## tRNA threonylcarbamoyladenosine biosynthesis protein TsaE (SAUSA300_2005), Staphylococcus aureus

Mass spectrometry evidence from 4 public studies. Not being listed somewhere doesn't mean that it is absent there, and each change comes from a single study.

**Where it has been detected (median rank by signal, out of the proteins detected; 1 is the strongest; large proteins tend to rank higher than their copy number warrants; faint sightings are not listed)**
- cultured cells | #1100 of 1900 (2 studies, 980 to 1200)

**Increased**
- 500 µM 2,2-dipyridyl (6 h) vs untreated [Staphylococcus aureus USA300 LAC wild-type cells grown in TSB]: 1.6-fold (n=3)
- 6 µM L15 (5 h) vs DMSO [Staphylococcus aureus USA300 Lac (JE2) cells]: 1.6-fold (n=4)
- cefazolin (16 µg/mL) vs untreated [Staphylococcus aureus USA300 JE2 cultures in BHI broth]: 12-fold (n=3)

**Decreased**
- 16 h vs 3 h of growth [cells of Staphylococcus aureus USA300 LAC grown in TSB]: 1.6-fold (n=4)